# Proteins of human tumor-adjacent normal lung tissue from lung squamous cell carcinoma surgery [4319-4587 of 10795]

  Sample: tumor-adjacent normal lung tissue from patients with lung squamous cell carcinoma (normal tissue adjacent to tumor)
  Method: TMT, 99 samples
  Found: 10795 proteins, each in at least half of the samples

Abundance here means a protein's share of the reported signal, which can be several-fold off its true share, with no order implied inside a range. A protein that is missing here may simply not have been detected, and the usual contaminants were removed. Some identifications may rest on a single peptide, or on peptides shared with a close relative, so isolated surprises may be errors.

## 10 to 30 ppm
symbol,protein id,protein
AAMP,Q13685,Angio-associated migratory cell protein
AARS2,Q5JTZ9,"Alanine--tRNA ligase, mitochondrial"
ACTA1,P68133,"Actin, alpha skeletal muscle"
AFG2A,Q8NB90,ATPase family gene 2 protein homolog A
AKT1S1,Q96B36,Proline-rich AKT1 substrate 1
ALDH1L2,Q3SY69,Mitochondrial 10-formyltetrahydrofolate dehydrogenase
ANGPTL2,Q9UKU9,Angiopoietin-related protein 2
ANKLE2,Q86XL3,Ankyrin repeat and LEM domain-containing protein 2
AP1S2,P56377,AP-1 complex subunit sigma-2
APBB2,Q92870,Amyloid beta precursor protein binding family B member 2
ARHGAP12,Q8IWW6,Rho GTPase-activating protein 12
ATM,Q13315,Serine-protein kinase ATM
BCL10,O95999,B-cell lymphoma/leukemia 10
BLOC1S3,Q6QNY0,Biogenesis of lysosome-related organelles complex 1 subunit 3
BPTF,Q12830,Nucleosome-remodeling factor subunit BPTF
BRIX1,Q8TDN6,Ribosome biogenesis protein BRX1 homolog
C19orf25,Q9UFG5,UPF0449 protein C19orf25
CD276,Q5ZPR3,CD276 antigen
CDC40,O60508,Pre-mRNA-processing factor 17
CDC42BPA,Q5VT25,Serine/threonine-protein kinase MRCK alpha
CHTOP,Q9Y3Y2,Chromatin target of PRMT1 protein
CLMN,Q96JQ2,Calmin
CLPTM1,O96005,Putative lipid scramblase CLPTM1
CLSTN1,O94985,Calsyntenin-1
CMC4,P56277,Cx9C motif-containing protein 4
CNOT9,Q92600,CCR4-NOT transcription complex subunit 9
COA4,Q9NYJ1,"Cytochrome c oxidase assembly factor 4 homolog, mitochondrial"
COLEC12,Q5KU26,Collectin-12
COQ5,Q5HYK3,"2-methoxy-6-polyprenyl-1,4-benzoquinol methylase, mitochondrial"
CPD,O75976,Carboxypeptidase D
CRELD1,Q96HD1,Protein disulfide isomerase CRELD1
CSNK2B,P67870,Casein kinase II subunit beta
CSTF2T,Q9H0L4,Cleavage stimulation factor subunit 2 tau variant
CTU1,Q7Z7A3,Cytoplasmic tRNA 2-thiolation protein 1
CYFIP2,Q96F07,Cytoplasmic FMR1-interacting protein 2
DAD1,P61803,Dolichyl-diphosphooligosaccharide--protein glycosyltransferase subunit DAD1
DDX50,Q9BQ39,ATP-dependent RNA helicase DDX50
DEFA4,P12838,Defensin alpha 4
DHRS11,Q6UWP2,Dehydrogenase/reductase SDR family member 11
DICER1,Q9UPY3,Endoribonuclease Dicer
DMXL1,Q9Y485,DmX-like protein 1
DNAJA3,Q96EY1,"DnaJ homolog subfamily A member 3, mitochondrial"
DNAJC1,Q96KC8,DnaJ homolog subfamily C member 1
DNMT1,P26358,DNA (cytosine-5)-methyltransferase 1
DOK3,Q7L591,Docking protein 3
DTNBP1,Q96EV8,Dysbindin
EEF1A2,Q05639,Elongation factor 1-alpha 2
EIF2D,P41214,Eukaryotic translation initiation factor 2D
EIF4EBP1,Q13541,Eukaryotic translation initiation factor 4E-binding protein 1
EIF4G3,O43432,Eukaryotic translation initiation factor 4 gamma 3
EMCN,Q9ULC0,Endomucin
ENSG00000130723,ENSG00000130723,
ENSG00000186184,ENSG00000186184,
ENSG00000251322,ENSG00000251322,
ENSG00000259490,ENSG00000259490,
EP400,Q96L91,E1A-binding protein p400
ERBIN,Q96RT1,Erbin
ERGIC3,Q9Y282,Endoplasmic reticulum-Golgi intermediate compartment protein 3
EXOSC6,Q5RKV6,Exosome complex component MTR3
FAM120C,Q9NX05,Constitutive coactivator of PPAR-gamma-like protein 2
FCGR3A,P08637,Low affinity immunoglobulin gamma Fc region receptor III-A
FCHSD1,Q86WN1,F-BAR and double SH3 domains protein 1
FERRY3,Q9NQ89,Ferry endosomal RAB5 effector complex subunit 3
FGD3,Q5JSP0,"FYVE, RhoGEF and PH domain-containing protein 3"
FHIP2A,Q5W0V3,FHF complex subunit HOOK interacting protein 2A
FHIT,P49789,Bis(5'-adenosyl)-triphosphatase
FLAD1,Q8NFF5,FAD synthase
FMNL3,Q8IVF7,Formin-like protein 3
FRAS1,Q86XX4,Extracellular matrix organizing protein FRAS1
FRMD8,Q9BZ67,FERM domain-containing protein 8
FTSJ3,Q8IY81,pre-rRNA 2'-O-ribose RNA methyltransferase FTSJ3
GATAD2A,Q86YP4,Transcriptional repressor p66-alpha
GCC1,Q96CN9,GRIP and coiled-coil domain-containing protein 1
GCC2,Q8IWJ2,GRIP and coiled-coil domain-containing protein 2
GCHFR,P30047,GTP cyclohydrolase 1 feedback regulatory protein
GGPS1,O95749,Geranylgeranyl pyrophosphate synthase
GHDC,Q8N2G8,GH3 domain-containing protein
GID8,Q9NWU2,Glucose-induced degradation protein 8 homolog
GOLM1,Q8NBJ4,Golgi membrane protein 1
GOLPH3L,Q9H4A5,Golgi phosphoprotein 3-like
GPC1,P35052,Glypican-1
GPCPD1,Q9NPB8,Glycerophosphocholine phosphodiesterase GPCPD1
GPSM3,Q9Y4H4,G-protein-signaling modulator 3
GRSF1,Q12849,G-rich sequence factor 1
GSK3B,P49841,Glycogen synthase kinase-3 beta
HERC2,O95714,E3 ubiquitin-protein ligase HERC2
HMBOX1,Q6NT76,Homeobox-containing protein 1
HSDL1,Q3SXM5,Inactive hydroxysteroid dehydrogenase-like protein 1
HSF1,Q00613,Heat shock factor protein 1
IFT140,Q96RY7,Intraflagellar transport protein 140 homolog
IGHV2-70,P01814,Immunoglobulin heavy variable 2-70
IGHV3-38,A0A0C4DH36,Probable non-functional immunoglobulin heavy variable 3-38
IGLV2-11,P01706,Immunoglobulin lambda variable 2-11
IGLV3-1,P01715,Immunoglobulin lambda variable 3-1
IPO11,Q9UI26,Importin-11
IQSEC1,Q6DN90,IQ motif and SEC7 domain-containing protein 1
IRF6,O14896,Interferon regulatory factor 6
ISLR,O14498,Immunoglobulin superfamily containing leucine-rich repeat protein
ITGA2B,P08514,Integrin alpha-IIb
ITGB5,P18084,Integrin beta-5
KHDC4,Q7Z7F0,KH homology domain-containing protein 4
KIAA0408,Q6ZU52,Uncharacterized protein KIAA0408
KIAA1671,Q9BY89,Uncharacterized protein KIAA1671
KIF16B,Q96L93,Kinesin-like protein KIF16B
KIF3A,Q9Y496,Kinesin-like protein KIF3A
KRI1,Q8N9T8,Protein KRI1 homolog
LAS1L,Q9Y4W2,Ribosomal biogenesis protein LAS1L
LDAH,Q9H6V9,Lipid droplet-associated hydrolase
LRATD2,Q96KN1,Protein LRATD2
LSM14B,Q9BX40,Protein LSM14 homolog B
LYAR,Q9NX58,Cell growth-regulating nucleolar protein
MAIP1,Q8WWC4,"m-AAA protease-interacting protein 1, mitochondrial"
MAN1A1,P33908,"Mannosyl-oligosaccharide 1,2-alpha-mannosidase IA"
MBD2,Q9UBB5,Methyl-CpG-binding domain protein 2
MED15,Q96RN5,Mediator of RNA polymerase II transcription subunit 15
METTL13,Q8N6R0,eEF1A lysine and N-terminal methyltransferase
MFN1,Q8IWA4,Mitofusin-1
MGAT1,P26572,"Alpha-1,3-mannosyl-glycoprotein 2-beta-N-acetylglucosaminyltransferase"
MICAL3,Q7RTP6,[F-actin]-monooxygenase MICAL3
MID1IP1,Q9NPA3,Mid1-interacting protein 1
MIPEP,Q99797,Mitochondrial intermediate peptidase
MKRN2,Q9H000,E3 ubiquitin-protein ligase makorin-2
MMP12,P39900,Macrophage metalloelastase
MMP25,Q9NPA2,Matrix metalloproteinase-25
MPDZ,O75970,Multiple PDZ domain protein
MRPS11,P82912,Small ribosomal subunit protein uS11m
MRPS7,Q9Y2R9,Small ribosomal subunit protein uS7m
MRRF,Q96E11,"Ribosome-recycling factor, mitochondrial"
MSRB2,Q9Y3D2,"Methionine-R-sulfoxide reductase B2, mitochondrial"
MT1X,P80297,Metallothionein-1X
MTERF4,Q7Z6M4,"Transcription termination factor 4, mitochondrial"
MTFR1L,Q9H019,Mitochondrial fission regulator 1-like
MUC5AC,P98088,Mucin-5AC
MYADM,Q96S97,Myeloid-associated differentiation marker
MYO5C,Q9NQX4,Unconventional myosin-Vc
NAV1,Q8NEY1,Neuron navigator 1
NCKIPSD,Q9NZQ3,NCK-interacting protein with SH3 domain
NCOR2,Q9Y618,Nuclear receptor corepressor 2
NDUFB6,O95139,NADH dehydrogenase [ubiquinone] 1 beta subcomplex subunit 6
NEMF,O60524,Ribosome quality control complex subunit NEMF
NFIA,Q12857,Nuclear factor 1 A-type
NFU1,Q9UMS0,"NFU1 iron-sulfur cluster scaffold homolog, mitochondrial"
NISCH,Q9Y2I1,Nischarin
NOL3,O60936,Nucleolar protein 3
NOP14,P78316,Nucleolar protein 14
NOTCH3,Q9UM47,Neurogenic locus notch homolog protein 3
NRAS,P01111,GTPase NRas
NTMT1,Q9BV86,N-terminal Xaa-Pro-Lys N-methyltransferase 1
NUDT12,Q9BQG2,NAD-capped RNA hydrolase NUDT12
NUDT3,O95989,Diphosphoinositol polyphosphate phosphohydrolase 1
NUP43,Q8NFH3,Nucleoporin Nup43
OPA3,Q9H6K4,Optic atrophy 3 protein
ORC3,Q9UBD5,Origin recognition complex subunit 3
P2RX4,Q99571,P2X purinoceptor 4
PAG1,Q9NWQ8,Phosphoprotein associated with glycosphingolipid-enriched microdomains 1
PARN,O95453,Poly(A)-specific ribonuclease PARN
PDK1,Q15118,"[Pyruvate dehydrogenase (acetyl-transferring)] kinase isozyme 1, mitochondrial"
PHF21A,Q96BD5,PHD finger protein 21A
PHYKPL,Q8IUZ5,5-phosphohydroxy-L-lysine phospho-lyase
PLEKHA7,Q6IQ23,Pleckstrin homology domain-containing family A member 7
PLSCR1,O15162,Phospholipid scramblase 1
POFUT2,Q9Y2G5,GDP-fucose protein O-fucosyltransferase 2
PPP1R10,Q96QC0,Serine/threonine-protein phosphatase 1 regulatory subunit 10
PPP2R1B,P30154,Serine/threonine-protein phosphatase 2A 65 kDa regulatory subunit A beta isoform
PPP2R5E,Q16537,Serine/threonine-protein phosphatase 2A 56 kDa regulatory subunit epsilon isoform
PREPL,Q4J6C6,Prolyl endopeptidase-like
PRPF39,Q86UA1,Pre-mRNA-processing factor 39
PSTPIP1,O43586,Proline-serine-threonine phosphatase-interacting protein 1
PTCD3,Q96EY7,Small ribosomal subunit protein mS39
PTPRA,P18433,Receptor-type tyrosine-protein phosphatase alpha
PTX3,P26022,Pentraxin-related protein PTX3
PYURF,Q96I23,"Protein preY, mitochondrial"
QRICH1,Q2TAL8,Transcriptional regulator QRICH1
RAB11FIP5,Q9BXF6,Rab11 family-interacting protein 5
RABGEF1,Q9UJ41,Rab5 GDP/GTP exchange factor
RALGAPA1,Q6GYQ0,Ral GTPase-activating protein subunit alpha-1
RASAL3,Q86YV0,RAS protein activator like-3
RBKS,Q9H477,Ribokinase
RBMS1,P29558,"RNA-binding motif, single-stranded-interacting protein 1"
RFC5,P40937,Replication factor C subunit 5
RGL2,O15211,Ral guanine nucleotide dissociation stimulator-like 2
RINT1,Q6NUQ1,RAD50-interacting protein 1
RNASEL,Q05823,2-5A-dependent ribonuclease
ROBO1,Q9Y6N7,Roundabout homolog 1
RPL26L1,Q9UNX3,Ribosomal protein uL24-like
RPS6KA4,O75676,Ribosomal protein S6 kinase alpha-4
RWDD1,Q9H446,RWD domain-containing protein 1
SBF1,O95248,Myotubularin-related protein 5
SDC1,P18827,Syndecan-1
SDC4,P31431,Syndecan-4
SELENOO,Q9BVL4,"Protein adenylyltransferase SelO, mitochondrial"
SELENOW,P63302,Selenoprotein W
SEMA4B,Q9NPR2,Semaphorin-4B
SERPINA5,P05154,Plasma serine protease inhibitor
SETX,Q7Z333,Probable helicase senataxin
SH3GL2,Q99962,Endophilin-A1
SHOC2,Q9UQ13,Leucine-rich repeat protein SHOC-2
SIN3B,O75182,Paired amphipathic helix protein Sin3b
SIPA1L1,O43166,Signal-induced proliferation-associated 1-like protein 1
SIRT5,Q9NXA8,"NAD-dependent protein deacylase sirtuin-5, mitochondrial"
SLC4A2,P04920,Anion exchange protein 2
SMAD2,Q15796,Mothers against decapentaplegic homolog 2
SMARCC1,Q92922,SWI/SNF complex subunit SMARCC1
SMC4,Q9NTJ3,Structural maintenance of chromosomes protein 4
SNAPIN,O95295,SNARE-associated protein Snapin
SNX30,Q5VWJ9,Sorting nexin-30
SNX33,Q8WV41,Sorting nexin-33
SOAT1,P35610,Sterol O-acyltransferase 1
SRGAP2,O75044,SLIT-ROBO Rho GTPase-activating protein 2
SRP19,P09132,Signal recognition particle 19 kDa protein
SRPX2,O60687,Sushi repeat-containing protein SRPX2
ST14,Q9Y5Y6,Suppressor of tumorigenicity 14 protein
STAT5B,P51692,Signal transducer and activator of transcription 5B
STEAP4,Q687X5,Metalloreductase STEAP4
STRIP1,Q5VSL9,Striatin-interacting protein 1
STRN4,Q9NRL3,Striatin-4
STX18,Q9P2W9,Syntaxin-18
SULT2B1,O00204,Sulfotransferase 2B1
SYTL1,Q8IYJ3,Synaptotagmin-like protein 1
TAOK1,Q7L7X3,Serine/threonine-protein kinase TAO1
TASOR,Q9UK61,Protein TASOR
TBC1D24,Q9ULP9,TBC1 domain family member 24
TBX2,Q13207,T-box transcription factor TBX2
TCF20,Q9UGU0,Transcription factor 20
TDRD7,Q8NHU6,Tudor domain-containing protein 7
TEP1,Q99973,Telomerase protein component 1
TFE3,P19532,Transcription factor E3
THBS3,P49746,Thrombospondin-3
THOC1,Q96FV9,THO complex subunit 1
TIAM1,Q13009,Rho guanine nucleotide exchange factor TIAM1
TJAP1,Q5JTD0,Tight junction-associated protein 1
TMEM115,Q12893,Transmembrane protein 115
TMEM63B,Q5T3F8,Mechanosensitive cation channel TMEM63B
TMEM87A,Q8NBN3,Transmembrane protein 87A
TMF1,P82094,TATA element modulatory factor
TMTC3,Q6ZXV5,Protein O-mannosyl-transferase TMTC3
TP63,Q9H3D4,Tumor protein 63
TPRG1L,Q5T0D9,Tumor protein p63-regulated gene 1-like protein
TRAPPC5,Q8IUR0,Trafficking protein particle complex subunit 5
TRPV2,Q9Y5S1,Transient receptor potential cation channel subfamily V member 2
TSR2,Q969E8,Pre-rRNA-processing protein TSR2 homolog
TUBGCP3,Q96CW5,Gamma-tubulin complex component 3
TXNDC9,O14530,Thioredoxin domain-containing protein 9
TYW3,Q6IPR3,tRNA wybutosine-synthesizing protein 3 homolog
UBASH3B,Q8TF42,Ubiquitin-associated and SH3 domain-containing protein B
UBE2G2,P60604,Ubiquitin-conjugating enzyme E2 G2
UBE2Q1,Q7Z7E8,Ubiquitin-conjugating enzyme E2 Q1
UBE2R2,Q712K3,Ubiquitin-conjugating enzyme E2 R2
UBR7,Q8N806,Putative E3 ubiquitin-protein ligase UBR7
UCKL1,Q9NWZ5,Uridine-cytidine kinase-like 1
UGT1A6,P19224,UDP-glucuronosyltransferase 1A6
UHRF2,Q96PU4,E3 ubiquitin-protein ligase UHRF2
UNK,Q9C0B0,RING finger protein unkempt homolog
USP25,Q9UHP3,Ubiquitin carboxyl-terminal hydrolase 25
VAMP5,O95183,Vesicle-associated membrane protein 5
VAMP7,P51809,Vesicle-associated membrane protein 7
VIPAS39,Q9H9C1,Spermatogenesis-defective protein 39 homolog
VPS37B,Q9H9H4,Vacuolar protein sorting-associated protein 37B
VTI1A,Q96AJ9,Vesicle transport through interaction with t-SNAREs homolog 1A
WASHC2C,Q9Y4E1,WASH complex subunit 2C
WASHC3,Q9Y3C0,WASH complex subunit 3
WDR48,Q8TAF3,WD repeat-containing protein 48
WIPI1,Q5MNZ9,WD repeat domain phosphoinositide-interacting protein 1
WWTR1,Q9GZV5,WW domain-containing transcription regulator protein 1
YARS2,Q9Y2Z4,"Tyrosine--tRNA ligase, mitochondrial"
ZC3H7A,Q8IWR0,Zinc finger CCCH domain-containing protein 7A
ZFYVE1,Q9HBF4,Zinc finger FYVE domain-containing protein 1
ZNF622,Q969S3,Cytoplasmic 60S subunit biogenesis factor ZNF622
ZNF787,Q6DD87,Zinc finger protein 787